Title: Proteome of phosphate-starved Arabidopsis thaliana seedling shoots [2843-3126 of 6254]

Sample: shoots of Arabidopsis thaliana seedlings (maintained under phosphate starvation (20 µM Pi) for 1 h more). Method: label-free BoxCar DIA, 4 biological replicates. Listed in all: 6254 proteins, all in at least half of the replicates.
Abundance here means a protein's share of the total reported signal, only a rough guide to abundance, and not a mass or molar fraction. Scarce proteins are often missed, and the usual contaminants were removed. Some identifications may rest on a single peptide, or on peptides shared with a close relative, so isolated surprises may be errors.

rank	symbol	protein_name	abundance (ppm)
2843	SEC15B	Exocyst complex component SEC15B	30
2844	At2g04650	Uncharacterized protein	30
2845	SPP3B	Probable sucrose-phosphatase 3b	30
2846	OSB3	Protein OSB3, chloroplastic/mitochondrial	30
2847	SR34	Serine/arginine-rich-splicing factor SR34	30
2848	FLN2	Fructokinase-like 2, chloroplastic	30
2849	VIPP1	Membrane-associated protein VIPP1, chloroplastic	30
2850	AT5G38340.1		30
2851	RABA1D	Ras-related protein RABA1d	30
2852	At5g27560	DUF1995 domain protein, putative (DUF1995)	30
2853	PPD3	PsbP domain-containing protein 3, chloroplastic	30
2854	PP2A2	Serine/threonine-protein phosphatase PP2A-2 catalytic subunit	30
2855	At4g12130	Putative transferase At4g12130, mitochondrial	30
2856	At1g02080	Uncharacterized protein At1g02080	30
2857	RPL21	Large ribosomal subunit protein bL21c	30
2858	OFUT1	O-fucosyltransferase 1	29
2859	CRK11	Cysteine-rich receptor-like protein kinase 11	29
2860	PUMP5	Mitochondrial uncoupling protein 5	29
2861	CID11	Polyadenylate-binding protein-interacting protein 11	29
2862	PER22	Peroxidase 22	29
2863	At4g18810	NAD(P)-binding Rossmann-fold superfamily protein	29
2864	TAAC	Thylakoid ADP,ATP carrier protein, chloroplastic	29
2865	At1g60770	Large ribosomal subunit protein mL101 (rPPR4)	29
2866	At3g01590	glucose-6-phosphate 1-epimerase	29
2867	At1g44960	SNARE associated Golgi protein family	29
2868	ABCI10	ABC transporter I family member 10	29
2869	At3g15360	Thioredoxin M4, chloroplastic	29
2870	4CLL7	4-coumarate--CoA ligase-like 7	29
2871	At4g13200	Uncharacterized protein At4g13200, chloroplastic	29
2872	FATA	Oleoyl-acyl carrier protein thioesterase 1, chloroplastic	29
2873	CYP22	Peptidyl-prolyl cis-trans isomerase CYP22	29
2874	At1g36050	Uncharacterized protein At1g36050	29
2875	At2g23370	Cyclin delta-3	29
2876	RPS3B	Small ribosomal subunit protein uS3y	29
2877	SNX2A	Sorting nexin 2A	29
2878	At3g08943	ARM repeat superfamily protein	29
2879	KCR1	Very-long-chain 3-oxoacyl-CoA reductase 1	29
2880	At1g21660	AT1G21660 protein	29
2881	GRF6	14-3-3-like protein G-BOX factor 14 lambda	29
2882	At5g11330	FAD-binding domain-containing protein	29
2883	HOP1	Hsp70-Hsp90 organizing protein 1	29
2884	At2g30930	Expressed protein	29
2885	At5g48900	Probable pectate lyase 20	29
2886	At3g46280	Uncharacterized protein At3g46280	29
2887	KAT3	Potassium channel KAT3	29
2888	PTC52	Protochlorophyllide-dependent translocon component 52, chloroplastic	29
2889	At1g05350	Ubiquitin-like modifier-activating enzyme 5	29
2890	AT5G64420.1		29
2891	GAUT10	Probable galacturonosyltransferase 10	29
2892	At2g34050	ATP synthase mitochondrial F1 complex assembly factor 1	29
2893	IGMT4	Indole glucosinolate O-methyltransferase 4	29
2894	OEP64	Outer envelope protein 64, chloroplastic	29
2895	At3g62530	Uncharacterized protein At3g62530	29
2896	CHLI2	Magnesium-chelatase subunit ChlI-2, chloroplastic	29
2897	GPL1	GLABROUS1 enhancer-binding protein-like 1	29
2898	JAL20	Jacalin-related lectin 20	29
2899	GAMMACA3	Gamma carbonic anhydrase 3, mitochondrial	29
2900	RHM2	Trifunctional UDP-glucose 4,6-dehydratase/UDP-4-keto-6-deoxy-D-glucose 3,5-epimerase/UDP-4-keto-L-rhamnose-reductase RHM2	29
2901	HAT	Zinc finger BED domain-containing protein DAYSLEEPER	29
2902	At5g10770	Aspartyl protease family protein At5g10770	29
2903	ABCB28	ABC transporter B family member 28	29
2904	At1g66250	Glucan endo-1,3-beta-glucosidase 2	29
2905	At1g55160	WAS/WASL-interacting family protein	29
2906	PMRT15	Protein arginine N-methyltransferase 1.5	29
2907	PPC3-1.2	Probable protein phosphatase 2C 20	29
2908	IPK2b	Inositol polyphosphate multikinase beta	29
2909	RER1B	Protein RER1B	29
2910	TRX2	Thioredoxin H2	29
2911	At3g44555	Uncharacterized protein	29
2912	TIF3D1	Eukaryotic translation initiation factor 3 subunit D	29
2913	BSL1	Serine/threonine-protein phosphatase BSL1	29
2914	At3g45770	Enoyl-[acyl-carrier-protein] reductase, mitochondrial	29
2915	At2g37050	Putative receptor-like protein kinase	28
2916	At1g60970/At4g08520	Coatomer subunit zeta-1	28
2917	XTH14	Xyloglucan endotransglucosylase/hydrolase protein 14	28
2918	MTK	Methylthioribose kinase	28
2919	AAE13	Malonate--CoA ligase	28
2920	At4g26620	Sucrase-like protein	28
2921	PP2C63	Probable protein phosphatase 2C 63	28
2922	PUMY	Pseudouridine-5'-phosphate glycosidase	28
2923	APP2	Aminopeptidase P2	28
2924	HSP70-16	Heat shock 70 kDa protein 16	28
2925	XTH19	Xyloglucan endotransglucosylase/hydrolase protein 19	28
2926	PDF1A	Peptide deformylase 1A, chloroplastic/mitochondrial	28
2927	At2g04940	Phospholipid scramblase	28
2928	BXL4	Beta-D-xylosidase 4	28
2929	PEX11C	Peroxisomal membrane protein 11C	28
2930	RUS2	Protein root UVB sensitive 2, chloroplastic	28
2931	At5g02740	Uncharacterized protein At5g02740	28
2932	P2	NADP-dependent alkenal double bond reductase P2	28
2933	CLH1	Chlorophyllase-1	28
2934	At2g01410	NHL domain-containing protein	28
2935	CPK10	Calcium-dependent protein kinase 10	28
2936	TWN2	Valine--tRNA ligase, mitochondrial 1	28
2937	CEQORH	Chloroplast envelope quinone oxidoreductase homolog	28
2938	FSD3	Superoxide dismutase [Fe] 3, chloroplastic	28
2939	RABC2A	Ras-related protein RABC2a	28
2940	OVA9	Glutamine--tRNA ligase, cytoplasmic	28
2941	At1g65020	At1g65020	28
2942	ATTI3	Defensin-like protein 194	28
2943	At4g33500	Probable protein phosphatase 2C 62	28
2944	ISPD	2-C-methyl-D-erythritol 4-phosphate cytidylyltransferase, chloroplastic	28
2945	BRO1	Vacuolar-sorting protein BRO1	28
2946	PRA1F2	PRA1 family protein F2	28
2947	At4g13350	Uncharacterized protein AT4g13350	28
2948	At3g03320	ASCH domain-containing protein	28
2949	CRY2	Cryptochrome-2	28
2950	MED15A	Mediator of RNA polymerase II transcription subunit 15a	28
2951	SCY1	Preprotein translocase subunit SCY1, chloroplastic	28
2952	AAO1	Indole-3-acetaldehyde oxidase	28
2953	PRXIID/PRXIIC	Peroxiredoxin-2D	28
2954	BAM3	Beta-amylase 3, chloroplastic	28
2955	At4g22990	SPX domain-containing membrane protein At4g22990	28
2956	RPS12C	Small ribosomal subunit protein eS12y	28
2957	CYP71B22	Cytochrome P450 71B22	28
2958	RABA4A	Ras-related protein RABA4a	28
2959	SBT4.14	Subtilisin-like protease SBT4.14	28
2960	CLPP2	ATP-dependent Clp protease proteolytic subunit 2, mitochondrial	28
2961	AT3G09980.1		28
2962	CYS6	Cysteine proteinase inhibitor 6	28
2963	VHA-B1	V-type proton ATPase subunit B1	28
2964	CYP84A1	Cytochrome P450 84A1	28
2965	APS2	ATP sulfurylase 2	28
2966	At5g03660	Uncharacterized protein	28
2967	At2g01190	AT2G01190 protein	28
2968	At5g23340	(thale cress) hypothetical protein	28
2969	UGT75B1	UDP-glycosyltransferase 75B1	27
2970	At3g02200	Eukaryotic translation initiation factor 3 subunit M	27
2971	At1g05150	Uncharacterized TPR repeat-containing protein At1g05150	27
2972	HSP70-14	Heat shock 70 kDa protein 14	27
2973	At5g07910	Leucine-rich repeat (LRR) family protein	27
2974	ARD1	Acireductone dioxygenase 1	27
2975	BCA3	Beta carbonic anhydrase 3	27
2976	At5g08650	Translation factor GUF1 homolog, chloroplastic	27
2977	PLGG1	Plastidal glycolate/glycerate translocator 1, chloroplastic	27
2978	TMN3	Transmembrane 9 superfamily member 3	27
2979	AHA11	ATPase 11, plasma membrane-type	27
2980	SDH5	Succinate dehydrogenase subunit 5, mitochondrial	27
2981	AT5G11720.1		27
2982	At3g28670	At3g28670	27
2983	At3g51980	Nucleotide exchange factor Fes1 domain-containing protein	27
2984	PMDH2	Malate dehydrogenase 2, peroxisomal	27
2985	At5g59480	Putative ripening-related protein-like	27
2986	NUP205	Nuclear pore complex protein NUP205	27
2987	AT5G64670.1		27
2988	At5g15610	Uncharacterized protein At5g15610	27
2989	At5g23890	AT5G23890 protein	27
2990	At1g09500	AT1G09500 protein	27
2991	At5g47030	ATP synthase subunit delta', mitochondrial	27
2992	RPL13AD	Large ribosomal subunit protein uL13w	27
2993	At5g07900	(thale cress) hypothetical protein	27
2994	RPA1A	Replication protein A 70 kDa DNA-binding subunit A	27
2995	At5g45170	Haloacid dehalogenase-like hydrolase (HAD) superfamily protein	27
2996	ALY2	THO complex subunit 4B	27
2997	SPT6	Transcription elongation factor SPT6 homolog	27
2998	At3g56130	Lipoyl-binding domain-containing protein	27
2999	At3g25290	Cytochrome b561 and DOMON domain-containing protein At3g25290	27
3000	LSMT-L	[Fructose-bisphosphate aldolase]-lysine N-methyltransferase, chloroplastic	27
3001	STR11	Rhodanese-like domain-containing protein 11, chloroplastic	27
3002	ALDH10A8	Aminoaldehyde dehydrogenase ALDH10A8, chloroplastic	27
3003	SCPL29	Serine carboxypeptidase-like 29	27
3004	GPAT9	Glycerol-3-phosphate acyltransferase 9	27
3005	PAO3	Polyamine oxidase 3	27
3006	AT3G58110.1		27
3007	PP2A1	Protein PHLOEM PROTEIN 2-LIKE A1	27
3008	TPLATE	Protein TPLATE	27
3009	DIR14	Dirigent protein 14	27
3010	At3g11930	UspA domain-containing protein	27
3011	JAL16	Jacalin-related lectin 16	27
3012	At5g24970	Protein kinase superfamily protein	27
3013	AT4G37160.1		27
3014	GAUT8	Galacturonosyltransferase 8	27
3015	LACS7	Long chain acyl-CoA synthetase 7, peroxisomal	27
3016	FFC	Signal recognition particle subunit SRP54, chloroplastic	26
3017	UGT76C2	UDP-glycosyltransferase 76C2	26
3018	STP4	Sugar transport protein 4	26
3019	PAP7	Purple acid phosphatase 7	26
3020	At3g30841	Metalloenzyme domain-containing protein	26
3021	At1g28350	Tyrosine--tRNA ligase 2, cytoplasmic	26
3022	PHT4;4	Ascorbate transporter, chloroplastic	26
3023	ILL2	IAA-amino acid hydrolase ILR1-like 2	26
3024	GSTT1	Glutathione S-transferase T1	26
3025	RPL32A	Large ribosomal subunit protein eL32z	26
3026	ARI5	Probable E3 ubiquitin-protein ligase ARI5	26
3027	CLC2	Clathrin light chain 2	26
3028	At3g07810	Putative RNA-binding protein	26
3029	ABH1	Nuclear cap-binding protein subunit 1	26
3030	At1g55830	(thale cress) hypothetical protein	26
3031	At1g30730	Berberine bridge enzyme-like 11	26
3032	AT3G15690.2		26
3033	At5g04070	At5g04070	26
3034	ACA2	Calcium-transporting ATPase 2, plasma membrane-type	26
3035	At5g01800	Pulmonary surfactant-associated protein B	26
3036	RPS16-1	Small ribosomal subunit protein bS16cy	26
3037	At5g39590	(thale cress) hypothetical protein	26
3038	UGT71C3	UDP-glycosyltransferase 71C3	26
3039	DEGP7	Protease Do-like 7	26
3040	SDR	Tropinone reductase homolog At2g29360	26
3041	NPF5.16	Protein NRT1/ PTR FAMILY 5.16	26
3042	At3g07300	Translation initiation factor eIF2B subunit beta	26
3043	clpP1	Chloroplastic ATP-dependent Clp protease proteolytic subunit 1	26
3044	ILR1	IAA-amino acid hydrolase ILR1	26
3045	SCPL50	Serine carboxypeptidase-like 50	26
3046	At1g59218	Resistance protein RPP13	26
3047	At5g04885	Uncharacterized protein At5g04885	26
3048	RPL22B	Large ribosomal subunit protein eL22z	26
3049	GC1	Epimerase family protein SDR39U1 homolog, chloroplastic	26
3050	GH3.5/GH3.6	Indole-3-acetic acid-amido synthetase GH3.5	26
3051	AGAL2	Alpha-galactosidase 2	26
3052	AT2G23670.1		26
3053	TRI	Tropinone reductase homolog At2g29330	26
3054	TRXM2	Thioredoxin M2, chloroplastic	26
3055	PRS4	Ribose-phosphate pyrophosphokinase 4	26
3056	DIR1	Dirigent protein 1	26
3057	TT9	Protein TRANSPARENT TESTA 9	26
3058	PECT1	Ethanolamine-phosphate cytidylyltransferase	26
3059	At3g57990	Uncharacterized protein	26
3060	At1g62045	Uncharacterized protein	26
3061	AT2G25160.1		26
3062	CWINV6	Beta-fructofuranosidase, insoluble isoenzyme CWINV6	26
3063	At4g04320	Malonyl-CoA decarboxylase family protein	25
3064	At4g01700	Glycoside hydrolase family 19 catalytic domain-containing protein	25
3065	TIP2-3	Aquaporin TIP2-3	25
3066	At5g51220	Uncharacterized protein At5g51220	25
3067	HMT-2	Homocysteine S-methyltransferase 2	25
3068	ALKBH10B	RNA demethylase ALKBH10B	25
3069	At1g44920	T12C22.21 protein	25
3070	RPN9A	26S proteasome non-ATPase regulatory subunit 13 homolog A	25
3071	CTPA1	Carboxyl-terminal-processing peptidase 1, chloroplastic	25
3072	2ODDC23.1	Homoarginine-6-hydroxylase 2-ODD-C23.1	25
3073	At3g03340	Uncharacterized protein At3g03340	25
3074	SARD4	Protein SAR DEFICIENT 4	25
3075	EXLB1	Expansin-like B1	25
3076	MBF1A	Multiprotein-bridging factor 1a	25
3077	PTAC10	Protein PLASTID TRANSCRIPTIONALLY ACTIVE 10	25
3078	At3g15180	ARM repeat superfamily protein	25
3079	At1g67180	RING-type E3 ubiquitin transferase BRCA1	25
3080	APG	GDSL esterase/lipase APG	25
3081	At1g01800	NAD(P)-binding Rossmann-fold superfamily protein	25
3082	At4g01870	TolB protein-like protein	25
3083	NATA1	L-ornithine N5-acetyltransferase NATA1	25
3084	MVP1	Inactive GDSL esterase/lipase-like protein 25	25
3085	At2g04865	Protein MAIN-LIKE 2	25
3086	PSBQ2	Oxygen-evolving enhancer protein 3-2, chloroplastic	25
3087	MBD10	Methyl-CpG-binding domain-containing protein 10	25
3088	ATJ13	Chaperone protein dnaJ 13	25
3089	SEC13B	Protein transport protein SEC13 homolog B	25
3090	ORP3C	Oxysterol-binding protein-related protein 3C	25
3091	D2HGDH	D-2-hydroxyglutarate dehydrogenase, mitochondrial	25
3092	At2g32850	non-specific serine/threonine protein kinase	25
3093	QS	Quinolinate synthase, chloroplastic	25
3094	HINT1	Adenylylsulfatase HINT1	25
3095	GTE4	Transcription factor GTE4	25
3096	SBP3	Selenium-binding protein 3	25
3097	At2g40730	CTEXP	25
3098	PUMP2	Mitochondrial uncoupling protein 2	25
3099	SAL3	Probable 3'(2'),5'-bisphosphate nucleotidase 3	25
3100	RBG3	Glycine-rich RNA-binding protein 3, mitochondrial	25
3101	SAC5	Phosphoinositide phosphatase SAC5	25
3102	HST1	Protein HASTY 1	25
3103	At2g46560	Uncharacterized protein At2g46560	25
3104	At1g28670	GDSL esterase/lipase At1g28670	25
3105	At1g03680	Thioredoxin M1, chloroplastic	25
3106	GDPD1	Glycerophosphodiester phosphodiesterase GDPD1, chloroplastic	25
3107	LTPG2	Non-specific lipid transfer protein GPI-anchored 2	25
3108	At5g28220	ER membrane protein complex subunit 2	25
3109	CSP2	Cold shock protein 2	25
3110	At4g38420	AT4G38420 protein	25
3111	LHCA1	Chlorophyll a-b binding protein 6, chloroplastic	25
3112	MSL1	Mechanosensitive ion channel protein 1, mitochondrial	25
3113	At1g53070	Lectin-like protein At1g53070	25
3114	At1g78040	Pollen Ole e 1 allergen and extensin family protein	25
3115	GLCAK1	Glucuronokinase 1	25
3116	PYG7	Tetratricopeptide repeat domain-containing protein PYG7, chloroplastic	25
3117	DGR1	Protein DUF642 L-GALACTONO-1,4-LACTONE-RESPONSIVE GENE 1	25
3118	FLA1	Fasciclin-like arabinogalactan protein 1	25
3119	BGAL2	Beta-galactosidase 2	25
3120	At1g73650	Steroid 5-alpha reductase C-terminal domain-containing protein	25
3121	At4g08310	AT4G08310 protein	25
3122	XTH12	Probable xyloglucan endotransglucosylase/hydrolase protein 12	24
3123	TIF3H1	Eukaryotic translation initiation factor 3 subunit H	24
3124	LIF2	Heterogeneous nuclear ribonucleoprotein Q	24
3125	PHOS32	Universal stress protein PHOS32	24
3126	LSM5	Sm-like protein LSM5	24